MSMEG_1008 (2-isopropylmalate synthase LeuA allosteric (dimerisation) domain-containing protein) in Mycolicibacterium smegmatis [A0QR71]

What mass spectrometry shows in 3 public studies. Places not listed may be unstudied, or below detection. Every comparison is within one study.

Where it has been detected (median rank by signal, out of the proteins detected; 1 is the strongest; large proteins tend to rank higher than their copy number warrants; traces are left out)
cultured cells; rank 2200 of 3600 (3 studies, 1700 to 2300)

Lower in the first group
Mycolicibacterium smegmatis MC2 155 cultures grown in 7H9 medium | heat shock 45 °C for 3 h vs 37 °C, wild type | 1.9× (n=3)
Mycolicibacterium smegmatis wild-type cells grown to mid-log phase in 7H9 medium | riboflavin supplementation vs none | 2.1× (n=3)